**FGG Fibrinogen gamma chain, Felis catus**

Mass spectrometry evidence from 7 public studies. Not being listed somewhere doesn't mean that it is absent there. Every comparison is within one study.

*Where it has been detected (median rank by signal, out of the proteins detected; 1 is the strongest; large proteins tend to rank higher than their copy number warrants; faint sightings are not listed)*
- renal medulla: rank 100 of 2400 (1 study)
- blood: rank 27 of 55 (1 study)
- blood serum: rank 150 of 1600 (1 study)
- renal cortex: rank 210 of 2600 (1 study)
- connective tissue: rank 230 of 1800 (1 study)
- adipose tissue: rank 180 of 350 (1 study)
- heart: rank 340 of 530 (1 study)
- skeletal muscle: rank 1300 of 2100 (1 study)

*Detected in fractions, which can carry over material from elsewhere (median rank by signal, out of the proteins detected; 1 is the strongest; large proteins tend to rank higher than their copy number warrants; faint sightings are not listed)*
- kidney, amyloid fibril extract: rank 9 of 390 (1 study)
- blood plasma, extracellular vesicles: rank 7 of 120 (1 study)